# LOC100857637, TLE family member 1, transcriptional corepressor in Gallus gallus [A0A1D5P5C3]

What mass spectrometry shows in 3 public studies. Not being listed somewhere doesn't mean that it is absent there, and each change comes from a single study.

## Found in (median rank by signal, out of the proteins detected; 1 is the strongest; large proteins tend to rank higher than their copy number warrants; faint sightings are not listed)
• chondrogenic micromass culture — #2300 of 5900 (1 study)
• brain — #3600 of 6300 (1 study)

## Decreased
• day 15 vs day 1 of chondrogenic culture, in chondrogenic micromass cultures from chicken embryonic limb bud chondroprogenitor cells: 3.4-fold (n=3)

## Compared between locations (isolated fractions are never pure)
• migrasomes (collagen) vs cell body, in Gallus gallus embryo cells: 2-fold lower (n=3)
• migrasomes (trypsin) vs cell body, in Gallus gallus embryo cells: 2-fold lower (n=2)